# PTGES3L-AARSD1, PTGES3L-AARSD1 readthrough in Homo sapiens [C9J5N1]

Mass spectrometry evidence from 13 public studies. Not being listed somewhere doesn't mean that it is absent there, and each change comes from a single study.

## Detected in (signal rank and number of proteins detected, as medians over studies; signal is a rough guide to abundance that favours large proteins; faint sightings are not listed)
MAST109 cells	#870 of 8700 (1 study)
KCNR cells	#1000 of 8700 (1 study)
Mast97 cells	#1100 of 8700 (1 study)
A549-ACE2 cells (Homo sapiens with Severe acute respiratory syndrome coronavirus 2)	#1800 of 6300 (1 study)
osteosarcoma cells	#1900 of 7100 (1 study)
semen	#1000 of 1800 (1 study)
giant cell tumor of bone cells	#2100 of 7000 (1 study)
A549-ACE2 cells	#2000 of 6300 (1 study)
bone marrow mesenchymal stem cells	#2100 of 7100 (1 study)
osteoblasts	#2300 of 7100 (1 study)
T-ALL cells	#2500 of 7500 (1 study)
pancreatic islets	#2000 of 4700 (1 study)
cervical squamous cell carcinoma cells	#2400 of 6300 (1 study)
SCC61 cells	#1700 of 3300 (1 study)
CHME3 cells	#1900 of 3800 (1 study)
JSQ-3 cells	#1900 of 3300 (1 study)
left ventricle	#2500 of 5000 (1 study)
SQ20B cells	#2000 of 3200 (1 study)
SEM cells	#3400 of 8100 (1 study)
right atrium	#2800 of 5300 (1 study)
left atrium	#2900 of 5300 (1 study)
coronary artery smooth muscle cells	#2500 of 3800 (1 study)

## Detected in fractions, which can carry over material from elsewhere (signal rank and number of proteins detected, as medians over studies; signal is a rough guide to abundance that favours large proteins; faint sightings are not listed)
Huh7 cells, cytoplasm	#1400 of 5700 (1 study)

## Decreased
human SEM B-cell acute lymphoblastic leukemia cells carrying an auxin-inducible degron on CTCF | CTCF degradation by IAA (48 h) vs untreated | 1.3× (n=3)